Staphylococcus aureus YokE-like PH domain-containing protein (SAUSA300_2246)

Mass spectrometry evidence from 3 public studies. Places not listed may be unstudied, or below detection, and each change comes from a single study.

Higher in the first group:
• cells of Staphylococcus aureus USA300 LAC grown in TSB; 16 h vs 3 h of growth: 2.7x (n=4)

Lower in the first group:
• Staphylococcus aureus JE2 (MRSA) cultures grown on agar; growth on bovine serum vs growth on BHI: 2.5x (n=5)
• Staphylococcus aureus JE2 (MRSA) cultures grown on agar; growth in milk vs growth on BHI: 2.6x (n=5)

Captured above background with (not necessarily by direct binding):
• Staphylococcus aureus USA300 Lac (JE2) cells, UV-irradiated, biotin-clicked and streptavidin-enriched; 6 µM L15 probe vs DMSO: 4.1x (n=4)